== 1,7-Dimethyluric acid ==

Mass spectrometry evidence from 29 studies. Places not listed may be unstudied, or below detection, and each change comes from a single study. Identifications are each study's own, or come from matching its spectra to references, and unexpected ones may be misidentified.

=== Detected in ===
- blood plasma (Homo sapiens)	13 studies
- urine (Homo sapiens)	6 studies
- feces (Homo sapiens)	6 studies
- blood serum (Homo sapiens)	5 studies
- head (Drosophila melanogaster)	1 study
- jejunum lumen (Homo sapiens)	1 study
- intestinal lumen (Homo sapiens)	1 study
- stool (Homo sapiens)	1 study
- feces (microbial community with Homo sapiens)	1 study

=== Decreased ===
- 4-day vegetarian diet vs habitual omnivorous diet [blood plasma of healthy omnivorous adult women]: 10× (n=35)
- exclusive enteral nutrition diet vs omnivore diet [stool of healthy adult volunteers]: 21× (n=10)
- age 2 months vs birth [feces of infants and young children]: 6.3× (n=40)
- age 6 months vs birth [feces of infants and young children]: 5.5× (n=40)
- 4-day vegetarian diet vs habitual omnivorous diet [urine of healthy omnivorous adult women]: 20× (n=35)